**LOC100272867 Phosphomannomutase in Zea mays [B4FR89]**

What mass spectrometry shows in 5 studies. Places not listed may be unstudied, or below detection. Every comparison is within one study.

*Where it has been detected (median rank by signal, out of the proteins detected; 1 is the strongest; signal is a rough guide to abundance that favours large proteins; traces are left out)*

root (Zea mays with Herbaspirillum seropedicae) | #600 of 1000 (1 study)
root | #770 of 1600 (2 studies, 620 to 920)

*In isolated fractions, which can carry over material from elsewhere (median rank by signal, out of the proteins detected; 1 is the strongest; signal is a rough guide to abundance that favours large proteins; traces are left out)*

root apoplast, apoplastic fluid | #190 of 1200 (1 study)

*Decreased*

roots of popcorn inbred line L80 (low nitrogen use efficiency) at V6 stage | low nitrogen (10% N) vs high nitrogen (100% N) | quantified only in L80 high N (n=3)